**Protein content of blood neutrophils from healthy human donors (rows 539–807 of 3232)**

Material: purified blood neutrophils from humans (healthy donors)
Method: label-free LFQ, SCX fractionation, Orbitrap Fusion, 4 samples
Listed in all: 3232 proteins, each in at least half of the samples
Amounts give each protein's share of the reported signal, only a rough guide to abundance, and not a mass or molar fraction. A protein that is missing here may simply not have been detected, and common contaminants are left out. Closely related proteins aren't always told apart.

| rank | gene | protein id | amount (ppm) | detected in |
| --- | --- | --- | --- | --- |
| 539 | ACADVL | P49748 | 110 | 4/4 |
| 540 | VPS4B | O75351 | 110 | 4/4 |
| 541 | USO1 | O60763 | 110 | 4/4 |
| 542 | PLEKHO2 | Q8TD55 | 110 | 4/4 |
| 543 | LRRK2 | Q5S007 | 110 | 4/4 |
| 544 | TBCA | O75347 | 110 | 4/4 |
| 545 | TCIRG1 | Q13488 | 110 | 4/4 |
| 546 | PSMA6 | P60900 | 110 | 4/4 |
| 547 | GRK2 | P25098 | 110 | 4/4 |
| 548 | ACAT1 | P24752 | 110 | 4/4 |
| 549 | APAF1 | O14727 | 110 | 4/4 |
| 550 | APBB1IP | Q7Z5R6 | 110 | 4/4 |
| 551 | HSPA9 | P38646 | 110 | 4/4 |
| 552 | ARL8A | Q96BM9 | 100 | 4/4 |
| 553 | UTRN | P46939 | 100 | 4/4 |
| 554 | UBE2L3 | P68036 | 100 | 4/4 |
| 555 | HNRNPA0 | Q13151 | 100 | 4/4 |
| 556 | PDXK | O00764 | 100 | 4/4 |
| 557 | HMGN1 | P05114 | 100 | 4/4 |
| 558 | SPN | P16150 | 100 | 4/4 |
| 559 | RPLP2 | P05387 | 100 | 4/4 |
| 560 | DCTN2 | Q13561 | 100 | 4/4 |
| 561 | TOLLIP | Q9H0E2 | 100 | 4/4 |
| 562 | SEPTIN6 | Q14141 | 100 | 4/4 |
| 563 | SKAP2 | O75563 | 100 | 4/4 |
| 564 | SYNE2 | Q8WXH0 | 100 | 4/4 |
| 565 | APEH | P13798 | 100 | 4/4 |
| 566 | MAP2K3 | P46734 | 100 | 4/4 |
| 567 | ILF3 | Q12906 | 100 | 4/4 |
| 568 | ATP8A1 | Q9Y2Q0 | 100 | 4/4 |
| 569 | MT-CO2 | P00403 | 100 | 4/4 |
| 570 | CA4 | P22748 | 100 | 4/4 |
| 571 | RPS6KA3 | P51812 | 100 | 4/4 |
| 572 | SYNCRIP | O60506 | 100 | 4/4 |
| 573 | NONO | Q15233 | 100 | 4/4 |
| 574 | ERLIN2 | O94905 | 100 | 4/4 |
| 575 | KIF5B | P33176 | 100 | 4/4 |
| 576 | RAB8B | Q92930 | 100 | 4/4 |
| 577 | RPS3 | P23396 | 100 | 4/4 |
| 578 | PML | P29590 | 100 | 4/4 |
| 579 | MYO9B | Q13459 | 100 | 4/4 |
| 580 | OXSR1 | O95747 | 99 | 4/4 |
| 581 | PRKCB | P05771 | 99 | 4/4 |
| 582 | HNRNPH3 | P31942 | 99 | 4/4 |
| 583 | PICALM | Q13492 | 99 | 4/4 |
| 584 | REEP5 | Q00765 | 99 | 4/4 |
| 585 | FAM107B | Q9H098 | 98 | 4/4 |
| 586 | PSTPIP1 | O43586 | 98 | 4/4 |
| 587 | SNX3 | O60493 | 98 | 4/4 |
| 588 | APOA1 | P02647 | 98 | 4/4 |
| 589 | SACM1L | Q9NTJ5 | 98 | 4/4 |
| 590 | PXN | P49023 | 97 | 4/4 |
| 591 | RASSF2 | P50749 | 97 | 4/4 |
| 592 | MICAL1 | Q8TDZ2 | 97 | 4/4 |
| 593 | CRLF3 | Q8IUI8 | 97 | 4/4 |
| 594 | NADK | O95544 | 97 | 4/4 |
| 595 | CDK5 | Q00535 | 97 | 3/4 |
| 596 | PPP3CA | Q08209 | 97 | 4/4 |
| 597 | PSMB1 | P20618 | 96 | 4/4 |
| 598 | STAT5B | P51692 | 96 | 4/4 |
| 599 | ATP6V1E1 | P36543 | 96 | 4/4 |
| 600 | SUB1 | P53999 | 96 | 4/4 |
| 601 | GGH | Q92820 | 95 | 4/4 |
| 602 | RPLP0/RPLP0P6 | P05388 | 95 | 4/4 |
| 603 | SCP2 | P22307 | 95 | 4/4 |
| 604 | TMX1 | Q9H3N1 | 95 | 4/4 |
| 605 | MYADM | Q96S97 | 93 | 4/4 |
| 606 | CRISP3 | P54108 | 93 | 4/4 |
| 607 | SET/SETSIP | Q01105 | 93 | 4/4 |
| 608 | RPS3A | P61247 | 93 | 4/4 |
| 609 | RAD23B | P54727 | 93 | 4/4 |
| 610 | TES | Q9UGI8 | 93 | 4/4 |
| 611 | ALDH3B1 | P43353 | 92 | 4/4 |
| 612 | ALDH2 | P05091 | 92 | 4/4 |
| 613 | CTSD | P07339 | 92 | 4/4 |
| 614 | SLC25A24 | Q6NUK1 | 92 | 4/4 |
| 615 | SORL1 | Q92673 | 91 | 4/4 |
| 616 | VAPA | Q9P0L0 | 90 | 4/4 |
| 617 | ILK | Q13418 | 90 | 4/4 |
| 618 | ZNF143/ZNF76 | P52747 | 89 | 3/4 |
| 619 | NNT | Q13423 | 89 | 4/4 |
| 620 | RGS19 | P49795 | 89 | 4/4 |
| 621 | HLA-A | P04439 | 89 | 4/4 |
| 622 | PRCP | P42785 | 88 | 4/4 |
| 623 | DPP3 | Q9NY33 | 88 | 4/4 |
| 624 | EIF4A3 | P38919 | 88 | 4/4 |
| 625 | DNAJC5 | Q9H3Z4 | 88 | 4/4 |
| 626 | AP1M1 | Q9BXS5 | 88 | 4/4 |
| 627 | EVI2B | P34910 | 88 | 4/4 |
| 628 | SEPTIN7 | Q16181 | 87 | 4/4 |
| 629 | TOP2B | Q02880 | 87 | 4/4 |
| 630 | PSMA2 | P25787 | 87 | 4/4 |
| 631 | PHB1 | P35232 | 87 | 4/4 |
| 632 | RPSA | P08865 | 87 | 4/4 |
| 633 | ATP6V0D1 | P61421 | 87 | 4/4 |
| 634 | GDI1 | P31150 | 87 | 4/4 |
| 635 | LMAN2 | Q12907 | 86 | 4/4 |
| 636 | PSMC2 | P35998 | 86 | 4/4 |
| 637 | DARS1 | P14868 | 86 | 4/4 |
| 638 | ATP6V1C1 | P21283 | 85 | 4/4 |
| 639 | ATG7 | O95352 | 85 | 4/4 |
| 640 | HSPE1 | P61604 | 85 | 4/4 |
| 641 | CHMP2A | O43633 | 85 | 4/4 |
| 642 | MAP2K1 | Q02750 | 85 | 4/4 |
| 643 | COPG1 | Q9Y678 | 85 | 4/4 |
| 644 | HNRNPF | P52597 | 85 | 4/4 |
| 645 | PFKL | P17858 | 84 | 4/4 |
| 646 | SAE1 | Q9UBE0 | 84 | 4/4 |
| 647 | TACC3 | Q9Y6A5 | 84 | 4/4 |
| 648 | LTB4R | Q15722 | 84 | 4/4 |
| 649 | ACTR1B | P42025 | 83 | 4/4 |
| 650 | SRSF3 | P84103 | 83 | 4/4 |
| 651 | HEXA | P06865 | 83 | 4/4 |
| 652 | PSMD11 | O00231 | 83 | 4/4 |
| 653 | CTBS | Q01459 | 83 | 4/4 |
| 654 | ENTPD1 | P49961 | 83 | 4/4 |
| 655 | ASAP1 | Q9ULH1 | 83 | 4/4 |
| 656 | SRI | P30626 | 83 | 4/4 |
| 657 | CYB5R3 | P00387 | 82 | 4/4 |
| 658 | PRPF8 | Q6P2Q9 | 82 | 4/4 |
| 659 | IGKC | P01834 | 82 | 4/4 |
| 660 | ANKRD44 | Q8N8A2 | 82 | 4/4 |
| 661 | C3 | P01024 | 82 | 4/4 |
| 662 | DTYMK | P23919 | 82 | 4/4 |
| 663 | VNN1 | O95497 | 82 | 4/4 |
| 664 | NT5C2 | P49902 | 82 | 4/4 |
| 665 | ARCN1 | P48444 | 82 | 4/4 |
| 666 | CYSTM1 | Q9H1C7 | 81 | 3/4 |
| 667 | PLEK | P08567 | 81 | 4/4 |
| 668 | PSMC5 | P62195 | 81 | 4/4 |
| 669 | AP1B1 | Q10567 | 81 | 4/4 |
| 670 | RNASE2 | P10153 | 81 | 4/4 |
| 671 | EPRS1 | P07814 | 81 | 4/4 |
| 672 | SRP14 | P37108 | 80 | 4/4 |
| 673 | FKBP15 | Q5T1M5 | 80 | 4/4 |
| 674 | DDOST | P39656 | 80 | 4/4 |
| 675 | ARHGEF2 | Q92974 | 80 | 4/4 |
| 676 | TSN | Q15631 | 80 | 4/4 |
| 677 | OTUB1 | Q96FW1 | 79 | 4/4 |
| 678 | TKFC | Q3LXA3 | 79 | 4/4 |
| 679 | AP1G1 | O43747 | 79 | 4/4 |
| 680 | SRSF2 | Q01130 | 79 | 4/4 |
| 681 | PSMD2 | Q13200 | 78 | 4/4 |
| 682 | CR1 | P17927 | 78 | 4/4 |
| 683 | NQO2 | P16083 | 78 | 4/4 |
| 684 | NIT2 | Q9NQR4 | 78 | 4/4 |
| 685 | HVCN1 | Q96D96 | 78 | 4/4 |
| 686 | VDAC1 | P21796 | 77 | 4/4 |
| 687 | PSMA3 | P25788 | 77 | 4/4 |
| 688 | LAMTOR1 | Q6IAA8 | 77 | 4/4 |
| 689 | MAP2K2 | P36507 | 77 | 4/4 |
| 690 | ERP44 | Q9BS26 | 77 | 4/4 |
| 691 | ATP5F1C | P36542 | 77 | 4/4 |
| 692 | TF | P02787 | 77 | 4/4 |
| 693 | GMIP | Q9P107 | 77 | 4/4 |
| 694 | PHB2 | Q99623 | 76 | 4/4 |
| 695 | GSTM1 | P09488 | 76 | 2/4 |
| 696 | COX4I1 | P13073 | 76 | 4/4 |
| 697 | GNAI3 | P08754 | 76 | 4/4 |
| 698 | AGTRAP | Q6RW13 | 75 | 4/4 |
| 699 | VPS29 | Q9UBQ0 | 75 | 4/4 |
| 700 | CD44 | P16070 | 75 | 4/4 |
| 701 | FCAR | P24071 | 75 | 4/4 |
| 702 | AKR1A1 | P14550 | 75 | 4/4 |
| 703 | HEBP2 | Q9Y5Z4 | 75 | 4/4 |
| 704 | TMED10 | P49755 | 75 | 4/4 |
| 705 | HYOU1 | Q9Y4L1 | 75 | 4/4 |
| 706 | FNBP1 | Q96RU3 | 74 | 4/4 |
| 707 | MSRA | Q9UJ68 | 74 | 4/4 |
| 708 | DLD | P09622 | 74 | 4/4 |
| 709 | LILRB2 | Q8N423 | 74 | 4/4 |
| 710 | IGLC3/IGLC2/IGLC6 | P0DOY3 | 74 | 4/4 |
| 711 | RPS6 | P62753 | 74 | 4/4 |
| 712 | ACOX1 | Q15067 | 74 | 4/4 |
| 713 | TPT1 | P13693 | 73 | 4/4 |
| 714 | RPS20 | P60866 | 73 | 4/4 |
| 715 | APPL1 | Q9UKG1 | 73 | 4/4 |
| 716 | GNB1 | P62873 | 73 | 4/4 |
| 717 | SNX2 | O60749 | 73 | 4/4 |
| 718 | GNS | P15586 | 73 | 4/4 |
| 719 | FUBP1 | Q96AE4 | 73 | 4/4 |
| 720 | RACK1 | P63244 | 72 | 4/4 |
| 721 | MBOAT7 | Q96N66 | 72 | 4/4 |
| 722 | SPCS2 | Q15005 | 72 | 4/4 |
| 723 | GPD2 | P43304 | 71 | 4/4 |
| 724 | ADGRE3 | Q9BY15 | 71 | 4/4 |
| 725 | DOCK11 | Q5JSL3 | 71 | 4/4 |
| 726 | TOP1 | P11387 | 71 | 4/4 |
| 727 | SNRNP200 | O75643 | 71 | 4/4 |
| 728 | PCBP2 | Q15366 | 71 | 4/4 |
| 729 | BAX | Q07812 | 71 | 4/4 |
| 730 | RAP1A | P62834 | 71 | 4/4 |
| 731 | ALDH9A1 | P49189 | 70 | 4/4 |
| 732 | PAICS | P22234 | 70 | 4/4 |
| 733 | MATR3 | P43243 | 70 | 4/4 |
| 734 | GSTK1 | Q9Y2Q3 | 70 | 4/4 |
| 735 | VPS26A | O75436 | 69 | 4/4 |
| 736 | PSMD3 | O43242 | 69 | 4/4 |
| 737 | ARL8B | Q9NVJ2 | 69 | 4/4 |
| 738 | GNAQ | P50148 | 69 | 4/4 |
| 739 | PDS5B | Q9NTI5 | 68 | 4/4 |
| 740 | UBE2V2 | Q15819 | 68 | 4/4 |
| 741 | UBA6 | A0AVT1 | 68 | 4/4 |
| 742 | ST13/ST13P5 | P50502 | 68 | 4/4 |
| 743 | ARHGEF6 | Q15052 | 68 | 4/4 |
| 744 | GIT2 | Q14161 | 68 | 4/4 |
| 745 | PARVG | Q9HBI0 | 68 | 4/4 |
| 746 | RAP2B | P61225 | 67 | 4/4 |
| 747 | ADAR | P55265 | 67 | 4/4 |
| 748 | IST1 | P53990 | 67 | 4/4 |
| 749 | PABPC1/PABPC3 | P11940 | 67 | 4/4 |
| 750 | NAP1L4 | Q99733 | 67 | 4/4 |
| 751 | RPS18 | P62269 | 67 | 4/4 |
| 752 | PSMD12 | O00232 | 67 | 4/4 |
| 753 | ACAP1 | Q15027 | 67 | 4/4 |
| 754 | SNRPA | P09012 | 66 | 4/4 |
| 755 | GRK4 | P32298 | 66 | 2/4 |
| 756 | PAK1 | Q13153 | 66 | 4/4 |
| 757 | VTA1 | Q9NP79 | 66 | 4/4 |
| 758 | CCDC47 | Q96A33 | 66 | 4/4 |
| 759 | CDV3 | Q9UKY7 | 65 | 4/4 |
| 760 | DPYSL2 | Q16555 | 65 | 4/4 |
| 761 | GLUD1/GLUD2 | P00367 | 65 | 4/4 |
| 762 | USP15 | Q9Y4E8 | 65 | 4/4 |
| 763 | UQCRC2 | P22695 | 65 | 4/4 |
| 764 | SYNGR2 | O43760 | 65 | 4/4 |
| 765 | EIF3A | Q14152 | 65 | 4/4 |
| 766 | ERH | P84090 | 65 | 4/4 |
| 767 | PSMB2 | P49721 | 65 | 4/4 |
| 768 | ADAM8 | P78325 | 65 | 4/4 |
| 769 | LYPLA1 | O75608 | 64 | 4/4 |
| 770 | GNAS | P63092 | 64 | 4/4 |
| 771 | YARS1 | P54577 | 64 | 4/4 |
| 772 | ATP1A1 | P05023 | 64 | 4/4 |
| 773 | RASAL3 | Q86YV0 | 64 | 4/4 |
| 774 | ANP32E | Q9BTT0 | 64 | 4/4 |
| 775 | ANP32B | Q92688 | 64 | 4/4 |
| 776 | DHX15 | O43143 | 63 | 4/4 |
| 777 | GLRX | P35754 | 63 | 4/4 |
| 778 | DYNC1I2 | Q13409 | 63 | 4/4 |
| 779 | RANBP1 | P43487 | 63 | 4/4 |
| 780 | STK26 | Q9P289 | 63 | 4/4 |
| 781 | FYB1 | O15117 | 63 | 4/4 |
| 782 | TSTD1 | Q8NFU3 | 62 | 4/4 |
| 783 | RIPOR2 | Q9Y4F9 | 62 | 4/4 |
| 784 | PSMC4 | P43686 | 62 | 4/4 |
| 785 | RSU1 | Q15404 | 62 | 4/4 |
| 786 | EEF1B2 | P24534 | 62 | 4/4 |
| 787 | MORC3 | Q14149 | 62 | 3/4 |
| 788 | PSMC3 | P17980 | 62 | 4/4 |
| 789 | BLVRA | P53004 | 62 | 4/4 |
| 790 | CHMP1B | Q7LBR1 | 62 | 4/4 |
| 791 | RUVBL2 | Q9Y230 | 62 | 4/4 |
| 792 | PKN1 | Q16512 | 61 | 4/4 |
| 793 | EPS15 | P42566 | 61 | 4/4 |
| 794 | NMI | Q13287 | 61 | 4/4 |
| 795 | ILF2 | Q12905 | 61 | 4/4 |
| 796 | HNRNPUL1 | Q9BUJ2 | 61 | 4/4 |
| 797 | SF3B3 | Q15393 | 61 | 4/4 |
| 798 | VSIR | Q9H7M9 | 61 | 4/4 |
| 799 | IGF2R | P11717 | 61 | 4/4 |
| 800 | DDX3X | O00571 | 60 | 4/4 |
| 801 | ATP5PB | P24539 | 60 | 4/4 |
| 802 | TMEM30A | Q9NV96 | 60 | 4/4 |
| 803 | COX5B | P10606 | 60 | 4/4 |
| 804 | ESYT1 | Q9BSJ8 | 60 | 4/4 |
| 805 | OLR1 | P78380 | 60 | 4/4 |
| 806 | FES | P07332 | 60 | 4/4 |
| 807 | ACTR1A | P61163 | 60 | 4/4 |